SPBPB10D8.02c – Uncharacterized sulfatase PB10D8.02c, Schizosaccharomyces pombe [Q9C0V7]

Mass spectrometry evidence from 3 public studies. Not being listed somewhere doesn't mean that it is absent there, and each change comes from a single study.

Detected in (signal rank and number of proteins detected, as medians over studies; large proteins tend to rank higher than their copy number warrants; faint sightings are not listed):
* cultured cells  #1100 of 2400 (2 studies, 780 to 1500)

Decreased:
* phosphate-free medium for 8 h vs before starvation — Schizosaccharomyces pombe whole-cell lysates — 2.2×
* phosphate-free medium for 12 h vs before starvation — Schizosaccharomyces pombe whole-cell lysates — 2.1×
* phosphate-free medium for 24 h vs before starvation — Schizosaccharomyces pombe whole-cell lysates — 3.6×